**Protein abundance in human MM.1S multiple myeloma cells (rows 1–386 of 4639)**

MM.1S is a human multiple myeloma line derived from malignant plasma cells. These cells were grown for 22 hours with vehicle or with one of several proteostasis drugs: the allosteric HSP70 inhibitor JG98 (which this study found to act mainly through mitochondrial HSPA9 rather than the expected cytosolic HSP70s), the proteasome inhibitor bortezomib, the p97/VCP inhibitor CB-5083, or the HSP90 inhibitor 17-DMAG. Whole-cell lysates from all conditions are pooled here to describe the overall protein content of the line.

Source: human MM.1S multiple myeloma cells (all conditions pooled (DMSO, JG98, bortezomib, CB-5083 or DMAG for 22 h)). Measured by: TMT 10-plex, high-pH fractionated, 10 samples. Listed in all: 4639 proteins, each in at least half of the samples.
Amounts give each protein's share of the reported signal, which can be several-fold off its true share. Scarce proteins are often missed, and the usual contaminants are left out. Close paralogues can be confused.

Myosin-9 (MYH9) [0.86%]
60 kDa heat shock protein, mitochondrial (HSPD1) [0.69%]
Actin, cytoplasmic 2 (ACTG1) [0.63%]
Endoplasmin (HSP90B1) [0.63%]
Heat shock protein HSP 90-beta (HSP90AB1) [0.55%]
Protein disulfide-isomerase (P4HB) [0.45%]
Elongation factor 2 (EEF2) [0.45%]
Glyceraldehyde-3-phosphate dehydrogenase (GAPDH) [0.43%]
Heat shock cognate 71 kDa protein (HSPA8) [0.42%]
Alpha-enolase (ENO1) [0.41%]
Stress-70 protein, mitochondrial (HSPA9) [0.4%]
Protein disulfide-isomerase A4 (PDIA4) [0.38%]
Nucleolin (NCL) [0.37%]
Endoplasmic reticulum chaperone BiP (HSPA5) [0.37%]
Poly [ADP-ribose] polymerase 1 (PARP1) [0.36%]
Histone H2B type 1-K (H2BC12/H2BC12L) [0.36%]
Ribosome-binding protein 1 (RRBP1) [0.35%]
Stress-induced-phosphoprotein 1 (STIP1) [0.34%]
Heterogeneous nuclear ribonucleoprotein U (HNRNPU) [0.34%]
Elongation factor 1-alpha 1 (EEF1A1/EEF1A1P5) [0.33%]
Nucleophosmin (NPM1) [0.33%]
Pyruvate kinase PKM (PKM) [0.3%]
Moesin (MSN) [0.3%]
Vimentin (VIM) [0.3%]
Spectrin alpha chain, non-erythrocytic 1 (SPTAN1) [0.3%]
Heterogeneous nuclear ribonucleoprotein M (HNRNPM) [0.29%]
DNA-dependent protein kinase catalytic subunit (PRKDC) [0.28%]
ATP synthase F(1) complex subunit alpha, mitochondrial (ATP5F1A) [0.28%]
Plastin-2 (LCP1) [0.28%]
Plectin (PLEC) [0.27%]
Peptidyl-prolyl cis-trans isomerase A (PPIA) [0.27%]
Phosphoglycerate kinase 1 (PGK1) [0.26%]
Calnexin (CANX) [0.26%]
Histone H4 (H4C1) [0.26%]
Calreticulin (CALR) [0.25%]
Bifunctional glutamate/proline--tRNA ligase (EPRS1) [0.24%]
Isocitrate dehydrogenase [NADP], mitochondrial (IDH2) [0.24%]
Tubulin alpha-1B chain (TUBA1B) [0.23%]
Annexin A6 (ANXA6) [0.23%]
Staphylococcal nuclease domain-containing protein 1 (SND1) [0.23%]
Thioredoxin domain-containing protein 5 (TXNDC5) [0.23%]
Large ribosomal subunit protein uL18 (RPL5) [0.22%]
Protein disulfide-isomerase A3 (PDIA3) [0.22%]
Heterogeneous nuclear ribonucleoproteins A2/B1 (HNRNPA2B1) [0.22%]
Tubulin beta-4B chain (TUBB4B) [0.21%]
Transitional endoplasmic reticulum ATPase (VCP) [0.21%]
Leucine-rich PPR motif-containing protein, mitochondrial (LRPPRC) [0.21%]
Talin-1 (TLN1) [0.2%]
Triosephosphate isomerase (TPI1) [0.2%]
Activated RNA polymerase II transcriptional coactivator p15 (SUB1) [0.2%]
Hypoxia up-regulated protein 1 (HYOU1) [0.2%]
Large ribosomal subunit protein uL3 (RPL3) [0.2%]
Fructose-bisphosphate aldolase A (ALDOA) [0.19%]
Spectrin beta chain, non-erythrocytic 1 (SPTBN1) [0.19%]
Lamin-B1 (LMNB1) [0.19%]
Proliferation marker protein Ki-67 (MKI67) [0.19%]
X-ray repair cross-complementing protein 6 (XRCC6) [0.19%]
Nuclear mitotic apparatus protein 1 (NUMA1) [0.19%]
Alpha-actinin-4 (ACTN4) [0.18%]
Small ribosomal subunit protein eS1 (RPS3A) [0.18%]
Calmodulin (CALM1) [0.18%]
ATP synthase F(1) complex subunit beta, mitochondrial (ATP5F1B) [0.17%]
Heat shock protein HSP 90-alpha (HSP90AA1) [0.17%]
Proliferation-associated protein 2G4 (PA2G4) [0.17%]
Prothymosin alpha (PTMA) [0.17%]
Ubiquitin carboxyl-terminal hydrolase isozyme L1 (UCHL1) [0.17%]
Clathrin heavy chain 1 (CLTC) [0.17%]
Serine hydroxymethyltransferase, mitochondrial (SHMT2) [0.17%]
14-3-3 protein epsilon (YWHAE) [0.17%]
Heterogeneous nuclear ribonucleoprotein A1 (HNRNPA1) [0.17%]
Malate dehydrogenase, mitochondrial (MDH2) [0.17%]
Protein CDV3 homolog (CDV3) [0.17%]
X-ray repair cross-complementing protein 5 (XRCC5) [0.16%]
Splicing factor, proline- and glutamine-rich (SFPQ) [0.16%]
Eukaryotic translation initiation factor 5A-1 (EIF5A/EIF5AL1) [0.16%]
Thymosin beta-4 (TMSB4X) [0.16%]
Glucose-6-phosphate isomerase (GPI) [0.16%]
Lupus La protein (SSB) [0.16%]
Eukaryotic translation initiation factor 3 subunit A (EIF3A) [0.16%]
Aconitate hydratase, mitochondrial (ACO2) [0.15%]
Fatty acid synthase (FASN) [0.15%]
Heat shock 70 kDa protein 4 (HSPA4) [0.15%]
Fatty acid-binding protein 5 (FABP5) [0.15%]
Alanine--tRNA ligase, cytoplasmic (AARS1) [0.15%]
Cofilin-1 (CFL1) [0.15%]
Transketolase (TKT) [0.15%]
Hematopoietic lineage cell-specific protein (HCLS1) [0.15%]
Ras GTPase-activating-like protein IQGAP1 (IQGAP1) [0.15%]
Heterogeneous nuclear ribonucleoprotein D0 (HNRNPD) [0.15%]
Prelamin-A/C (LMNA) [0.15%]
Tropomyosin alpha-4 chain (TPM4) [0.14%]
Eukaryotic translation initiation factor 4 gamma 1 (EIF4G1) [0.14%]
Non-POU domain-containing octamer-binding protein (NONO) [0.14%]
T-complex protein 1 subunit theta (CCT8) [0.14%]
DNA replication licensing factor MCM3 (MCM3) [0.14%]
Nucleoprotein TPR (TPR) [0.14%]
Lon protease homolog, mitochondrial (LONP1) [0.14%]
Non-selective voltage-gated ion channel VDAC1 (VDAC1) [0.14%]
Nucleoside diphosphate kinase B (NME2) [0.14%]
Profilin-1 (PFN1) [0.14%]
Cytoskeleton-associated protein 4 (CKAP4) [0.14%]
Heterogeneous nuclear ribonucleoprotein Q (SYNCRIP) [0.14%]
10 kDa heat shock protein, mitochondrial (HSPE1) [0.14%]
Far upstream element-binding protein 2 (KHSRP) [0.13%]
L-lactate dehydrogenase B chain (LDHB) [0.13%]
Histone H3.3 (H3-3A) [0.13%]
Probable ATP-dependent RNA helicase DDX17 (DDX17) [0.13%]
Large ribosomal subunit protein uL4 (RPL4) [0.13%]
Trifunctional enzyme subunit alpha, mitochondrial (HADHA) [0.13%]
DNA topoisomerase 1 (TOP1) [0.13%]
Heterogeneous nuclear ribonucleoprotein K (HNRNPK) [0.13%]
High mobility group protein B2 (HMGB2) [0.13%]
Nucleolar protein 58 (NOP58) [0.13%]
Adenylyl cyclase-associated protein 1 (CAP1) [0.13%]
Elongation factor 1-gamma (EEF1G) [0.13%]
Heterogeneous nuclear ribonucleoprotein F (HNRNPF) [0.13%]
Neutral alpha-glucosidase AB (GANAB) [0.13%]
Histone H1.3 (H1-3) [0.13%]
Aspartate aminotransferase, mitochondrial (GOT2) [0.13%]
Peptidyl-prolyl cis-trans isomerase B (PPIB) [0.13%]
Glycine--tRNA ligase (GARS1) [0.13%]
C-1-tetrahydrofolate synthase, cytoplasmic (MTHFD1) [0.13%]
Small ribosomal subunit protein eS4, X isoform (RPS4X) [0.13%]
Nucleolar RNA helicase 2 (DDX21) [0.12%]
Elongation factor Tu, mitochondrial (TUFM) [0.12%]
High mobility group protein B1 (HMGB1/HMGB1P1) [0.12%]
Protein S100-A11 (S100A11) [0.12%]
Cytoplasmic dynein 1 heavy chain 1 (DYNC1H1) [0.12%]
Bifunctional purine biosynthesis protein ATIC (ATIC) [0.12%]
L-lactate dehydrogenase A chain (LDHA) [0.12%]
SERPINE1 mRNA-binding protein 1 (SERBP1) [0.12%]
Double-stranded RNA-specific adenosine deaminase (ADAR) [0.12%]
T-complex protein 1 subunit delta (CCT4) [0.12%]
Programmed cell death 6-interacting protein (PDCD6IP) [0.12%]
Trifunctional purine biosynthetic protein adenosine-3 (GART) [0.12%]
Structural maintenance of chromosomes protein 1A (SMC1A) [0.12%]
T-complex protein 1 subunit beta (CCT2) [0.12%]
Heterogeneous nuclear ribonucleoproteins C1/C2 (HNRNPC) [0.12%]
ATP-dependent RNA helicase A (DHX9) [0.12%]
Heat shock protein 105 kDa (HSPH1) [0.12%]
Hepatoma-derived growth factor (HDGF) [0.12%]
Large ribosomal subunit protein uL30 (RPL7) [0.12%]
E3 SUMO-protein ligase RanBP2 (RANBP2) [0.12%]
Poly(rC)-binding protein 1 (PCBP1) [0.11%]
Eukaryotic initiation factor 4A-I (EIF4A1) [0.11%]
T-complex protein 1 subunit epsilon (CCT5) [0.11%]
SWI/SNF-related matrix-associated actin-dependent regulator of chromatin subfamily A member 5 (SMARCA5) [0.11%]
ATP synthase peripheral stalk subunit d, mitochondrial (ATP5PD) [0.11%]
DNA repair protein RAD50 (RAD50) [0.11%]
Glucosidase 2 subunit beta (PRKCSH) [0.11%]
Small ribosomal subunit protein uS3 (RPS3) [0.11%]
Dolichyl-diphosphooligosaccharide--protein glycosyltransferase subunit 1 (RPN1) [0.11%]
Histone H1.5 (H1-5) [0.11%]
Fumarate hydratase, mitochondrial (FH) [0.11%]
14-3-3 protein gamma (YWHAG) [0.11%]
DNA replication licensing factor MCM6 (MCM6) [0.11%]
14-3-3 protein zeta/delta (YWHAZ) [0.11%]
Coronin-1A (CORO1A) [0.11%]
Phosphoglycerate mutase 1 (PGAM1) [0.11%]
Peptidyl-prolyl cis-trans isomerase FKBP4 (FKBP4) [0.11%]
Calumenin (CALU) [0.11%]
Stathmin (STMN1) [0.11%]
Acetyl-CoA acetyltransferase, mitochondrial (ACAT1) [0.1%]
Na(+)/H(+) exchange regulatory cofactor NHE-RF1 (NHERF1) [0.1%]
Tyrosine--tRNA ligase, cytoplasmic (YARS1) [0.1%]
RNA-binding protein Raly (RALY) [0.1%]
Myosin-10 (MYH10) [0.1%]
NAD(P) transhydrogenase, mitochondrial (NNT) [0.1%]
Interleukin enhancer-binding factor 3 (ILF3) [0.1%]
Sodium/potassium-transporting ATPase subunit alpha-1 (ATP1A1) [0.1%]
Nuclear migration protein nudC (NUDC) [0.1%]
Heterogeneous nuclear ribonucleoprotein H (HNRNPH1) [0.1%]
MICOS complex subunit MIC60 (IMMT) [0.1%]
T-complex protein 1 subunit alpha (TCP1) [0.1%]
Heterogeneous nuclear ribonucleoprotein L (HNRNPL) [0.1%]
Structural maintenance of chromosomes protein 3 (SMC3) [0.1%]
Large ribosomal subunit protein eL6 (RPL6) [0.1%]
RNA-binding motif protein, X chromosome (RBMX) [0.099%]
DNA replication licensing factor MCM7 (MCM7) [0.099%]
DNA replication licensing factor MCM2 (MCM2) [0.099%]
Large ribosomal subunit protein eL13 (RPL13) [0.099%]
B-cell receptor-associated protein 31 (BCAP31) [0.099%]
Importin-5 (IPO5) [0.099%]
Rho GDP-dissociation inhibitor 1 (ARHGDIA) [0.099%]
Matrin-3 (MATR3) [0.098%]
Treacle protein (TCOF1) [0.098%]
ATP synthase F(1) complex subunit gamma, mitochondrial (ATP5F1C) [0.098%]
Polyadenylate-binding protein 4 (PABPC4) [0.098%]
Leucine--tRNA ligase, cytoplasmic (LARS1) [0.098%]
Nucleolar protein 56 (NOP56) [0.097%]
Nucleolar and coiled-body phosphoprotein 1 (NOLC1) [0.097%]
Protein SET (SET/SETSIP) [0.097%]
Galectin-1 (LGALS1) [0.097%]
Malate dehydrogenase, cytoplasmic (MDH1) [0.097%]
Actin-related protein 3 (ACTR3) [0.097%]
ADP/ATP translocase 3 (SLC25A6) [0.097%]
Heterogeneous nuclear ribonucleoprotein R (HNRNPR) [0.097%]
Small ribosomal subunit protein uS17 (RPS11) [0.097%]
DNA replication licensing factor MCM4 (MCM4) [0.097%]
Annexin A5 (ANXA5) [0.097%]
Ubiquitin-ribosomal protein eS31 fusion protein (RPS27A) [0.097%]
T-complex protein 1 subunit eta (CCT7) [0.097%]
Thyroid hormone receptor-associated protein 3 (THRAP3) [0.096%]
Ran-specific GTPase-activating protein (RANBP1) [0.096%]
Small ribosomal subunit protein eS6 (RPS6) [0.096%]
Transaldolase (TALDO1) [0.095%]
Structural maintenance of chromosomes protein 4 (SMC4) [0.095%]
Transgelin-2 (TAGLN2) [0.095%]
Probable ATP-dependent RNA helicase DDX46 (DDX46) [0.094%]
Large ribosomal subunit protein eL8 (RPL7A) [0.094%]
GTP-binding nuclear protein Ran (RAN) [0.094%]
Superoxide dismutase [Cu-Zn] (SOD1) [0.093%]
Prohibitin-2 (PHB2) [0.092%]
Heat shock protein 75 kDa, mitochondrial (TRAP1) [0.092%]
Coronin-1C (CORO1C) [0.092%]
Importin subunit beta-1 (KPNB1) [0.092%]
Adenylate kinase 2, mitochondrial (AK2) [0.092%]
WD repeat-containing protein 1 (WDR1) [0.091%]
U5 small nuclear ribonucleoprotein 200 kDa helicase (SNRNP200) [0.091%]
Ubiquitin-like modifier-activating enzyme 1 (UBA1) [0.091%]
Elongation factor G, mitochondrial (GFM1) [0.091%]
T-complex protein 1 subunit zeta (CCT6A) [0.091%]
Eukaryotic translation initiation factor 2 subunit 2 (EIF2S2) [0.091%]
Aspartate--tRNA ligase, cytoplasmic (DARS1) [0.091%]
Heterogeneous nuclear ribonucleoprotein U-like protein 1 (HNRNPUL1) [0.09%]
Vigilin (HDLBP) [0.09%]
Valine--tRNA ligase (VARS1) [0.09%]
Ezrin (EZR) [0.089%]
Peroxiredoxin-1 (PRDX1) [0.089%]
Small ribosomal subunit protein uS5 (RPS2) [0.089%]
Histone H2AX (H2AX) [0.089%]
Polyadenylate-binding protein 1 (PABPC1/PABPC3) [0.089%]
Microtubule-actin cross-linking factor 1, isoforms 1/2/3/4/5 (MACF1) [0.089%]
Structural maintenance of chromosomes protein 2 (SMC2) [0.089%]
Filamin-A (FLNA) [0.087%]
Histone H2A type 2-A (H2AC18/H2AC14/H2AC12/…) [0.087%]
Eukaryotic translation initiation factor 4B (EIF4B) [0.086%]
ATP-citrate synthase (ACLY) [0.086%]
Chromodomain-helicase-DNA-binding protein 4 (CHD4) [0.086%]
Myb-binding protein 1A (MYBBP1A) [0.086%]
Heterochromatin protein 1-binding protein 3 (HP1BP3) [0.085%]
Protein disulfide-isomerase A6 (PDIA6) [0.085%]
Coatomer subunit alpha (COPA) [0.085%]
Lamina-associated polypeptide 2, isoform alpha (TMPO) [0.085%]
Chloride intracellular channel protein 1 (CLIC1) [0.085%]
Single-stranded DNA-binding protein, mitochondrial (SSBP1) [0.085%]
Annexin A2 (ANXA2/ANXA2P2) [0.085%]
Leucine-rich repeat flightless-interacting protein 1 (LRRFIP1) [0.084%]
Large ribosomal subunit protein uL6 (RPL9) [0.084%]
Septin-7 (SEPTIN7) [0.083%]
Heterogeneous nuclear ribonucleoprotein U-like protein 2 (HNRNPUL2) [0.083%]
Spliceosome associated factor 3, U4/U6 recycling protein (SART3) [0.083%]
Threonine--tRNA ligase 1, cytoplasmic (TARS1) [0.083%]
Lamin-B2 (LMNB2) [0.082%]
rRNA 2'-O-methyltransferase fibrillarin (FBL) [0.082%]
ATP-binding cassette sub-family E member 1 (ABCE1) [0.082%]
Obg-like ATPase 1 (OLA1) [0.082%]
Pre-mRNA-processing-splicing factor 8 (PRPF8) [0.082%]
DNA topoisomerase 2-alpha (TOP2A) [0.082%]
Cytosol aminopeptidase (LAP3) [0.082%]
Dihydrolipoyl dehydrogenase, mitochondrial (DLD) [0.081%]
Enhancer of rudimentary homolog (ERH) [0.081%]
26S proteasome non-ATPase regulatory subunit 2 (PSMD2) [0.08%]
FACT complex subunit SPT16 (SUPT16H) [0.08%]
Heat shock 70 kDa protein 1B (HSPA1B/HSPA1A) [0.08%]
Ribosomal L1 domain-containing protein 1 (RSL1D1) [0.08%]
ATP synthase peripheral stalk subunit OSCP, mitochondrial (ATP5PO) [0.079%]
Rho GDP-dissociation inhibitor 2 (ARHGDIB) [0.079%]
Inosine-5'-monophosphate dehydrogenase 2 (IMPDH2) [0.079%]
Small ribosomal subunit protein eS7 (RPS7) [0.079%]
DNA replication licensing factor MCM5 (MCM5) [0.078%]
Prostaglandin E synthase 3 (PTGES3) [0.078%]
Tripeptidyl-peptidase 2 (TPP2) [0.078%]
Heat shock 70 kDa protein 4L (HSPA4L) [0.078%]
Putative RNA-binding protein Luc7-like 2 (LUC7L2) [0.077%]
Transcription intermediary factor 1-beta (TRIM28) [0.077%]
Succinate--CoA ligase [GDP-forming] subunit beta, mitochondrial (SUCLG2) [0.077%]
Protein phosphatase 1 regulatory subunit 12A (PPP1R12A) [0.077%]
Tubulin-specific chaperone A (TBCA) [0.077%]
Large ribosomal subunit protein eL28 (RPL28) [0.077%]
116 kDa U5 small nuclear ribonucleoprotein component (EFTUD2) [0.077%]
Testin (TES) [0.077%]
Large ribosomal subunit protein eL24 (RPL24) [0.077%]
Charged multivesicular body protein 4b (CHMP4B) [0.077%]
Small ribosomal subunit protein eS19 (RPS19) [0.076%]
Splicing factor 3B subunit 1 (SF3B1) [0.076%]
T-complex protein 1 subunit gamma (CCT3) [0.076%]
Inorganic pyrophosphatase (PPA1) [0.076%]
Serrate RNA effector molecule homolog (SRRT) [0.076%]
Small ribosomal subunit protein uS7 (RPS5) [0.076%]
Reticulocalbin-1 (RCN1) [0.075%]
Heterogeneous nuclear ribonucleoprotein A3 (HNRNPA3) [0.075%]
Large ribosomal subunit protein uL16 (RPL10) [0.075%]
Bifunctional phosphoribosylaminoimidazole carboxylase/phosphoribosylaminoimidazole succinocarboxamide synthetase (PAICS) [0.075%]
14-3-3 protein theta (YWHAQ) [0.074%]
Myeloid-derived growth factor (MYDGF) [0.074%]
Succinate dehydrogenase [ubiquinone] flavoprotein subunit, mitochondrial (SDHA) [0.074%]
Glutamate dehydrogenase 1, mitochondrial (GLUD1/GLUD2) [0.074%]
Calcyclin-binding protein (CACYBP) [0.074%]
Hydroxyacyl-coenzyme A dehydrogenase, mitochondrial (HADH) [0.074%]
Prohibitin 1 (PHB1) [0.073%]
Mitochondrial import receptor subunit TOM70 (TOMM70) [0.073%]
Scaffold attachment factor B1 (SAFB) [0.073%]
Small ribosomal subunit protein uS9 (RPS16) [0.073%]
Serine/threonine-protein phosphatase 2A 65 kDa regulatory subunit A alpha isoform (PPP2R1A) [0.073%]
H/ACA ribonucleoprotein complex subunit DKC1 (DKC1) [0.072%]
Translationally-controlled tumor protein (TPT1) [0.072%]
HLA class I histocompatibility antigen, A alpha chain (HLA-A) [0.072%]
D-3-phosphoglycerate dehydrogenase (PHGDH) [0.072%]
Large ribosomal subunit protein uL22 (RPL17) [0.072%]
DnaJ homolog subfamily C member 3 (DNAJC3) [0.071%]
Tubulin beta chain (TUBB) [0.071%]
Proliferating cell nuclear antigen (PCNA) [0.071%]
Hsp90 co-chaperone Cdc37 (CDC37) [0.071%]
Chromobox protein homolog 3 (CBX3) [0.071%]
Mesencephalic astrocyte-derived neurotrophic factor (MANF) [0.071%]
Non-histone chromosomal protein HMG-17 (HMGN2) [0.07%]
CD48 antigen (CD48) [0.07%]
Acyl-CoA-binding protein (DBI) [0.07%]
Elongation factor 1-delta (EEF1D) [0.07%]
Ubiquitin carboxyl-terminal hydrolase 14 (USP14) [0.069%]
Microtubule-associated protein RP/EB family member 1 (MAPRE1) [0.069%]
Adenosylhomocysteinase (AHCY) [0.069%]
DNA ligase 1 (LIG1) [0.069%]
Large ribosomal subunit protein uL1 (RPL10A) [0.069%]
Parkinson disease protein 7 (PARK7) [0.069%]
3-ketoacyl-CoA thiolase, mitochondrial (ACAA2) [0.069%]
Non-histone chromosomal protein HMG-14 (HMGN1) [0.068%]
Small ribosomal subunit protein uS4 (RPS9) [0.068%]
Peroxisomal multifunctional enzyme type 2 (HSD17B4) [0.068%]
ATP-dependent RNA helicase DDX3X (DDX3X) [0.068%]
Marginal zone B- and B1-cell-specific protein (MZB1) [0.068%]
Probable ATP-dependent RNA helicase DDX5 (DDX5) [0.067%]
Small ribosomal subunit protein eS10 (RPS10) [0.067%]
DnaJ homolog subfamily C member 7 (DNAJC7) [0.067%]
RuvB-like 2 (RUVBL2) [0.067%]
Large ribosomal subunit protein uL2 (RPL8) [0.067%]
Y-box-binding protein 1 (YBX1) [0.067%]
Splicing factor 3A subunit 1 (SF3A1) [0.067%]
Brain acid soluble protein 1 (BASP1) [0.067%]
Pre-B-cell leukemia transcription factor-interacting protein 1 (PBXIP1) [0.067%]
Presequence protease, mitochondrial (PITRM1) [0.067%]
Far upstream element-binding protein 1 (FUBP1) [0.067%]
ATP-dependent RNA helicase DHX15 (DHX15) [0.067%]
Bcl-2-associated transcription factor 1 (BCLAF1) [0.066%]
Prosaposin (PSAP) [0.066%]
Actin-related protein 2 (ACTR2) [0.066%]
Immunoglobulin lambda-like polypeptide 5 (IGLL5/IGLC1) [0.066%]
6-phosphogluconate dehydrogenase, decarboxylating (PGD) [0.065%]
Cell cycle and apoptosis regulator protein 2 (CCAR2) [0.065%]
RNA-splicing ligase RtcB homolog (RTCB) [0.064%]
Ubiquitin carboxyl-terminal hydrolase 7 (USP7) [0.064%]
Microtubule-associated protein 4 (MAP4) [0.064%]
Macrophage migration inhibitory factor (MIF) [0.064%]
Serine/arginine-rich splicing factor 1 (SRSF1) [0.064%]
Small ribosomal subunit protein uS15 (RPS13) [0.064%]
Protein RRP5 homolog (PDCD11) [0.064%]
Serine/arginine repetitive matrix protein 2 (SRRM2) [0.064%]
Vesicle-associated membrane protein-associated protein A (VAPA) [0.063%]
Dynamin-like GTPase OPA1, mitochondrial (OPA1) [0.063%]
Aldo-keto reductase family 1 member A1 (AKR1A1) [0.063%]
Small ribosomal subunit protein uS19 (RPS15) [0.063%]
DNA topoisomerase 2-beta (TOP2B) [0.063%]
Ras-related C3 botulinum toxin substrate 2 (RAC2) [0.063%]
Large ribosomal subunit protein eL20 (RPL18A) [0.063%]
Cation-independent mannose-6-phosphate receptor (IGF2R) [0.063%]
26S proteasome regulatory subunit 6A (PSMC3) [0.063%]
Histone H1.10 (H1-10) [0.063%]
Cytoskeleton-associated protein 5 (CKAP5) [0.062%]
RNA-binding protein 28 (RBM28) [0.062%]
Myosin light polypeptide 6 (MYL6) [0.062%]
Nucleosome assembly protein 1-like 4 (NAP1L4) [0.062%]
Eukaryotic translation initiation factor 5B (EIF5B) [0.062%]
ATP-dependent RNA helicase DDX39A (DDX39A) [0.062%]
Dihydropyrimidinase-related protein 2 (DPYSL2) [0.062%]
Large ribosomal subunit protein eL34 (RPL34) [0.062%]
Ubiquitin carboxyl-terminal hydrolase 5 (USP5) [0.061%]
Glutaminase kidney isoform, mitochondrial (GLS) [0.061%]
Nucleoside diphosphate kinase A (NME1) [0.061%]
Peptidyl-prolyl cis-trans isomerase D (PPID) [0.061%]
Tyrosine-protein kinase BAZ1B (BAZ1B) [0.061%]
DNA repair nuclease/redox regulator APEX1 (APEX1) [0.061%]
Annexin A11 (ANXA11) [0.061%]
RNA cytosine C(5)-methyltransferase NSUN2 (NSUN2) [0.061%]
Serine/threonine-protein kinase 10 (STK10) [0.061%]
Cold shock domain-containing protein E1 (CSDE1) [0.061%]

Endoplasmic reticulum folding machinery ranks near the top, including endoplasmin, BiP, calreticulin, calnexin and several protein disulfide-isomerases, which fits the heavy secretory load of plasma-cell-derived cells. The mitochondrial chaperones HSP60 and HSPA9 (mortalin), the latter the proposed target of JG98, are also among the most abundant proteins. Because drug-treated cells are included, stress-responsive chaperones may sit higher than in untreated cells.